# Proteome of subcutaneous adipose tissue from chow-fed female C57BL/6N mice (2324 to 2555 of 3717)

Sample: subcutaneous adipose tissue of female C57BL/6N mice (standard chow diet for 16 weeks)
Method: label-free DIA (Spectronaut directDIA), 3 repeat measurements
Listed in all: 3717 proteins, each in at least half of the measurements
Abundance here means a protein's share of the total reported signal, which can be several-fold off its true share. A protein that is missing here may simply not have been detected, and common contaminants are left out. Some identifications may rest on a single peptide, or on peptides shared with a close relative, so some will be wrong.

2324. Sf3b1, Splicing factor 3B subunit 1	23 ppm
2325. Scrn3, Secernin-3	23 ppm
2326. Nipsnap2, Protein NipSnap homolog 2	23 ppm
2327. Fyb1, FYN-binding protein 1	23 ppm
2328. Rab35, Ras-related protein Rab-35	23 ppm
2329. Htra2, Serine protease HTRA2, mitochondrial	23 ppm
2330. Ctso, Cathepsin O	23 ppm
2331. Tenm4, Teneurin-4	23 ppm
2332. Agrn, Agrin	23 ppm
2333. Ubap2l, Ubiquitin-associated protein 2-like	23 ppm
2334. Itga1, Integrin alpha-1	23 ppm
2335. Nudt2, Bis(5'-nucleosyl)-tetraphosphatase [asymmetrical]	23 ppm
2336. Rangap1, Ran GTPase-activating protein 1	23 ppm
2337. Cr1l, Complement component receptor 1-like protein	23 ppm
2338. Cops2, COP9 signalosome complex subunit 2	23 ppm
2339. Gpx5, Epididymal secretory glutathione peroxidase	23 ppm
2340. Smarcc2, SWI/SNF complex subunit SMARCC2	23 ppm
2341. Ptpra, Receptor-type tyrosine-protein phosphatase alpha	23 ppm
2342. Coasy, Bifunctional coenzyme A synthase	23 ppm
2343. Uaca, Uveal autoantigen with coiled-coil domains and ankyrin repeats	23 ppm
2344. Trappc12, Trafficking protein particle complex subunit 12	23 ppm
2345. Arl8b, ADP-ribosylation factor-like protein 8B	23 ppm
2346. Ddx19a, ATP-dependent RNA helicase DDX19A	23 ppm
2347. Atrx, Transcriptional regulator ATRX	23 ppm
2348. Btnl9, Butyrophilin-like protein 9	23 ppm
2349. Man2b1, Lysosomal alpha-mannosidase	23 ppm
2350. Dlgap4, Disks large-associated protein 4	23 ppm
2351. Ddx46, Probable ATP-dependent RNA helicase DDX46	23 ppm
2352. Ndufa3, NADH dehydrogenase [ubiquinone] 1 alpha subcomplex subunit 3	23 ppm
2353. Aldh1a3, Retinaldehyde dehydrogenase 3	23 ppm
2354. Aldh3b1, Aldehyde dehydrogenase family 3 member B1	23 ppm
2355. Macrod1, ADP-ribose glycohydrolase MACROD1	23 ppm
2356. Smap1, Stromal membrane-associated protein 1	23 ppm
2357. Eps8, Epidermal growth factor receptor kinase substrate 8	23 ppm
2358. Cops7a, COP9 signalosome complex subunit 7a	23 ppm
2359. Phb2, Prohibitin-2	23 ppm
2360. Eif3b, Eukaryotic translation initiation factor 3 subunit B	23 ppm
2361. Fuom, Fucose mutarotase	23 ppm
2362. Cd209d, CD209 antigen-like protein D	23 ppm
2363. Copg2, Coatomer subunit gamma-2	23 ppm
2364. Eif3l, Eukaryotic translation initiation factor 3 subunit L	23 ppm
2365. Ndufs7, NADH dehydrogenase [ubiquinone] iron-sulfur protein 7, mitochondrial	23 ppm
2366. Ndufs4, NADH dehydrogenase [ubiquinone] iron-sulfur protein 4, mitochondrial	22 ppm
2367. Xrcc1, DNA repair protein XRCC1	22 ppm
2368. Smarce1, SWI/SNF-related matrix-associated actin-dependent regulator of chromatin subfamily E member 1	22 ppm
2369. Gstt2, Glutathione S-transferase theta-2	22 ppm
2370. Tm9sf3, Transmembrane 9 superfamily member 3	22 ppm
2371. Dgat1, Diacylglycerol O-acyltransferase 1	22 ppm
2372. Tnpo1, Transportin-1	22 ppm
2373. Umps, Uridine 5'-monophosphate synthase	22 ppm
2374. Chkb, Choline/ethanolamine kinase	22 ppm
2375. Fadd, FAS-associated death domain protein	22 ppm
2376. Snrnp40, U5 small nuclear ribonucleoprotein 40 kDa protein	22 ppm
2377. Pex14, Peroxisomal membrane protein PEX14	22 ppm
2378. Pgm5, Phosphoglucomutase-like protein 5	22 ppm
2379. Ndufa7, NADH dehydrogenase [ubiquinone] 1 alpha subcomplex subunit 7	22 ppm
2380. Smoc1, SPARC-related modular calcium-binding protein 1	22 ppm
2381. Sec23b, Protein transport protein Sec23B	22 ppm
2382. Oxr1, Oxidation resistance protein 1	22 ppm
2383. Psmd6, 26S proteasome non-ATPase regulatory subunit 6	22 ppm
2384. Dhrs1, Dehydrogenase/reductase SDR family member 1	22 ppm
2385. Fermt3, Fermitin family homolog 3	22 ppm
2386. Myl2, Myosin regulatory light chain 2, ventricular/cardiac muscle isoform	22 ppm
2387. Fbxo41, F-box only protein 41	22 ppm
2388. Luc7l2, Putative RNA-binding protein Luc7-like 2	22 ppm
2389. Ap2s1, AP-2 complex subunit sigma	22 ppm
2390. Aqp7, Aquaporin-7	22 ppm
2391. Gpkow, G-patch domain and KOW motifs-containing protein	22 ppm
2392. Mob4, MOB-like protein phocein	22 ppm
2393. Tcerg1, Transcription elongation regulator 1	22 ppm
2394. Cdk2ap1, Cyclin-dependent kinase 2-associated protein 1	22 ppm
2395. Agpat2, 1-acyl-sn-glycerol-3-phosphate acyltransferase beta	22 ppm
2396. Map1a, Microtubule-associated protein 1A	22 ppm
2397. Rab23, Ras-related protein Rab-23	22 ppm
2398. Psip1, PC4 and SFRS1-interacting protein	22 ppm
2399. Atp6v1h, V-type proton ATPase subunit H	22 ppm
2400. Tango2, Transport and Golgi organization 2 homolog	22 ppm
2401. Agt, Angiotensinogen	22 ppm
2402. Niban2, Protein Niban 2	22 ppm
2403. Exosc9, Exosome complex component RRP45	22 ppm
2404. Trappc1, Trafficking protein particle complex subunit 1	22 ppm
2405. Tkfc, Triokinase/FMN cyclase	22 ppm
2406. Ppp1r12b, Protein phosphatase 1 regulatory subunit 12B	22 ppm
2407. Acy1, Aminoacylase-1	22 ppm
2408. Gan, Gigaxonin	22 ppm
2409. Map2k2, Dual specificity mitogen-activated protein kinase kinase 2	22 ppm
2410. Anks1a, Ankyrin repeat and SAM domain-containing protein 1A	22 ppm
2411. Pik3r1, Phosphatidylinositol 3-kinase regulatory subunit alpha	22 ppm
2412. Lmcd1, LIM and cysteine-rich domains protein 1	22 ppm
2413. Mmut, Methylmalonyl-CoA mutase, mitochondrial	22 ppm
2414. Cul5, Cullin-5	22 ppm
2415. Klc2, Kinesin light chain 2	22 ppm
2416. Rap1gds1, Rap1 GTPase-GDP dissociation stimulator 1	22 ppm
2417. Esam, Endothelial cell-selective adhesion molecule	22 ppm
2418. Fcho2, F-BAR domain only protein 2	22 ppm
2419. Pfkp, ATP-dependent 6-phosphofructokinase, platelet type	22 ppm
2420. Map7d1, MAP7 domain-containing protein 1	22 ppm
2421. Bcl2l13, Bcl-2-like protein 13	22 ppm
2422. Rhob, Rho-related GTP-binding protein RhoB	22 ppm
2423. Ppp1r9b, Neurabin-2	22 ppm
2424. Hspb9, Heat shock protein beta-9	22 ppm
2425. Vps36, Vacuolar protein-sorting-associated protein 36	22 ppm
2426. Npm3, Nucleoplasmin-3	22 ppm
2427. Nudt16, U8 snoRNA-decapping enzyme	22 ppm
2428. Nipsnap3b, Protein NipSnap homolog 3B	21 ppm
2429. Lrpprc, Leucine-rich PPR motif-containing protein, mitochondrial	21 ppm
2430. Ube2z, Ubiquitin-conjugating enzyme E2 Z	21 ppm
2431. Ermp1, Endoplasmic reticulum metallopeptidase 1	21 ppm
2432. Rab8b, Ras-related protein Rab-8B	21 ppm
2433. Cdc42ep4, Cdc42 effector protein 4	21 ppm
2434. Cd1d1, Antigen-presenting glycoprotein CD1d1	21 ppm
2435. Gstk1, Glutathione S-transferase kappa 1	21 ppm
2436. Asl, Argininosuccinate lyase	21 ppm
2437. Rpl5, Large ribosomal subunit protein uL18	21 ppm
2438. Trmt112, Multifunctional methyltransferase subunit TRM112-like protein	21 ppm
2439. Adgre5, Adhesion G protein-coupled receptor E5	21 ppm
2440. Slc44a2, Choline transporter-like protein 2	21 ppm
2441. Rprd1b, Regulation of nuclear pre-mRNA domain-containing protein 1B	21 ppm
2442. Ube3a, Ubiquitin-protein ligase E3A	21 ppm
2443. Rpl13a, Large ribosomal subunit protein uL13	21 ppm
2444. Irf3, Interferon regulatory factor 3	21 ppm
2445. Rps15, Small ribosomal subunit protein uS19	21 ppm
2446. Mat1a, S-adenosylmethionine synthase isoform type-1	21 ppm
2447. Sec16a, Protein transport protein Sec16A	21 ppm
2448. Nup93, Nuclear pore complex protein Nup93	21 ppm
2449. Fam114a1, Protein Noxp20	21 ppm
2450. Tdrd7, Tudor domain-containing protein 7	21 ppm
2451. Colgalt1, Procollagen galactosyltransferase 1	21 ppm
2452. Nup133, Nuclear pore complex protein Nup133	21 ppm
2453. Rhog, Rho-related GTP-binding protein RhoG	21 ppm
2454. Nadk, NAD kinase	21 ppm
2455. Ndufa2, NADH dehydrogenase [ubiquinone] 1 alpha subcomplex subunit 2	21 ppm
2456. Rcsd1, CapZ-interacting protein	21 ppm
2457. Chmp1b1, Charged multivesicular body protein 1B1	21 ppm
2458. Cherp, Calcium homeostasis endoplasmic reticulum protein	21 ppm
2459. Skt, Sickle tail protein	21 ppm
2460. Tgfb1i1, Transforming growth factor beta-1-induced transcript 1 protein	21 ppm
2461. Nudt9, ADP-ribose pyrophosphatase, mitochondrial	21 ppm
2462. Mt1, Metallothionein-1	21 ppm
2463. Pycr2, Pyrroline-5-carboxylate reductase 2	21 ppm
2464. Eci2, Enoyl-CoA delta isomerase 2	21 ppm
2465. Ppp2r1b, Serine/threonine-protein phosphatase 2A 65 kDa regulatory subunit A beta isoform	21 ppm
2466. Srrm1, Serine/arginine repetitive matrix protein 1	21 ppm
2467. Snrnp200, U5 small nuclear ribonucleoprotein 200 kDa helicase	21 ppm
2468. Wdfy2, WD repeat and FYVE domain-containing protein 2	21 ppm
2469. Shpk, Sedoheptulokinase	21 ppm
2470. Pip4k2a, Phosphatidylinositol 5-phosphate 4-kinase type-2 alpha	21 ppm
2471. Atp2a2, Sarcoplasmic/endoplasmic reticulum calcium ATPase 2	21 ppm
2472. Isoc2a, Isochorismatase domain-containing protein 2A	21 ppm
2473. Hip1, Huntingtin-interacting protein 1	21 ppm
2474. Cast, Calpastatin	21 ppm
2475. Sqstm1, Sequestosome-1	21 ppm
2476. Hnrnpll, Heterogeneous nuclear ribonucleoprotein L-like	21 ppm
2477. Casq1, Calsequestrin-1	21 ppm
2478. Pkn1, Serine/threonine-protein kinase N1	21 ppm
2479. Ap3m1, AP-3 complex subunit mu-1	21 ppm
2480. Rpl14, Large ribosomal subunit protein eL14	21 ppm
2481. Selenoo, Protein adenylyltransferase SelO, mitochondrial	21 ppm
2482. Ifi204, Interferon-activable protein 204	21 ppm
2483. Tatdn1, Deoxyribonuclease TATDN1	20 ppm
2484. Golga3, Golgin subfamily A member 3	20 ppm
2485. Ipo4, Importin-4	20 ppm
2486. Smyd5, Protein-lysine N-trimethyltransferase SMYD5	20 ppm
2487. Timm10b, Mitochondrial import inner membrane translocase subunit Tim10 B	20 ppm
2488. Irf2bpl, Probable E3 ubiquitin-protein ligase IRF2BPL	20 ppm
2489. Dync1li1, Cytoplasmic dynein 1 light intermediate chain 1	20 ppm
2490. Hk2, Hexokinase-2	20 ppm
2491. Psma7, Proteasome subunit alpha type-7	20 ppm
2492. Psmf1, Proteasome inhibitor PI31 subunit	20 ppm
2493. Abhd10, Palmitoyl-protein thioesterase ABHD10, mitochondrial	20 ppm
2494. Ppic, Peptidyl-prolyl cis-trans isomerase C	20 ppm
2495. Vrk1, Serine/threonine-protein kinase VRK1	20 ppm
2496. Nsf, Vesicle-fusing ATPase	20 ppm
2497. Cpsf3, Cleavage and polyadenylation specificity factor subunit 3	20 ppm
2498. Spp2, Secreted phosphoprotein 24	20 ppm
2499. Dap, Death-associated protein 1	20 ppm
2500. Fstl1, Follistatin-related protein 1	20 ppm
2501. Rbm8a, RNA-binding protein 8A	20 ppm
2502. Myo1d, Unconventional myosin-Id	20 ppm
2503. Sfn, 14-3-3 protein sigma	20 ppm
2504. Fam13a, Protein FAM13A	20 ppm
2505. Scrib, Protein scribble homolog	20 ppm
2506. Gabarapl1, Gamma-aminobutyric acid receptor-associated protein-like 1	20 ppm
2507. Taok3, Serine/threonine-protein kinase TAO3	20 ppm
2508. Wipi2, WD repeat domain phosphoinositide-interacting protein 2	20 ppm
2509. Lrrc47, Leucine-rich repeat-containing protein 47	20 ppm
2510. Gigyf2, GRB10-interacting GYF protein 2	20 ppm
2511. Mrps9, Small ribosomal subunit protein uS9m	20 ppm
2512. Gla, Alpha-galactosidase A	20 ppm
2513. Pdk2, [Pyruvate dehydrogenase (acetyl-transferring)] kinase isozyme 2, mitochondrial	20 ppm
2514. Pitrm1, Presequence protease, mitochondrial	20 ppm
2515. Rars1, Arginine--tRNA ligase, cytoplasmic	20 ppm
2516. Gltp, Glycolipid transfer protein	20 ppm
2517. Bles03, UPF0696 protein C11orf68 homolog	20 ppm
2518. Col5a2, Collagen alpha-2(V) chain	20 ppm
2519. Nudcd1, NudC domain-containing protein 1	20 ppm
2520. Dlg1, Disks large homolog 1	20 ppm
2521. Sipa1, Signal-induced proliferation-associated protein 1	20 ppm
2522. Fxr1, RNA-binding protein FXR1	20 ppm
2523. Thyn1, Thymocyte nuclear protein 1	20 ppm
2524. Gvin1, Interferon-induced very large GTPase 1	20 ppm
2525. Syn2, Synapsin-2	20 ppm
2526. Rcc1, Regulator of chromosome condensation	20 ppm
2527. Rpl36a, Large ribosomal subunit protein eL42	20 ppm
2528. Ufc1, Ubiquitin-fold modifier-conjugating enzyme 1	20 ppm
2529. Dnajc7, DnaJ homolog subfamily C member 7	20 ppm
2530. Tle3, Transducin-like enhancer protein 3	20 ppm
2531. Cluh, Clustered mitochondria protein homolog	20 ppm
2532. Limch1, LIM and calponin homology domains-containing protein 1	20 ppm
2533. Klhdc7a, Kelch domain-containing protein 7A	20 ppm
2534. Rbms2, RNA-binding motif, single-stranded-interacting protein 2	20 ppm
2535. Polr2h, DNA-directed RNA polymerases I, II, and III subunit RPABC3	20 ppm
2536. Surf4, Surfeit locus protein 4	20 ppm
2537. P04945, Ig kappa chain V-VI region NQ2-6.1	20 ppm
2538. Tsg101, Tumor susceptibility gene 101 protein	20 ppm
2539. Pnn, Pinin	20 ppm
2540. Larp7, La-related protein 7	19 ppm
2541. Brk1, Protein BRICK1	19 ppm
2542. Wnk1, Serine/threonine-protein kinase WNK1	19 ppm
2543. Hexim1, Protein HEXIM1	19 ppm
2544. Nup37, Nucleoporin Nup37	19 ppm
2545. Ablim3, Actin-binding LIM protein 3	19 ppm
2546. Snx1, Sorting nexin-1	19 ppm
2547. Wdr24, GATOR2 complex protein WDR24	19 ppm
2548. Gpihbp1, Glycosylphosphatidylinositol-anchored high density lipoprotein-binding protein 1	19 ppm
2549. Pde12, 2',5'-phosphodiesterase 12	19 ppm
2550. Col5a1, Collagen alpha-1(V) chain	19 ppm
2551. Sdcbp, Syntenin-1	19 ppm
2552. Cyfip1, Cytoplasmic FMR1-interacting protein 1	19 ppm
2553. Irs1, Insulin receptor substrate 1	19 ppm
2554. Rpl34, Large ribosomal subunit protein eL34	19 ppm
2555. Mpi, Mannose-6-phosphate isomerase	19 ppm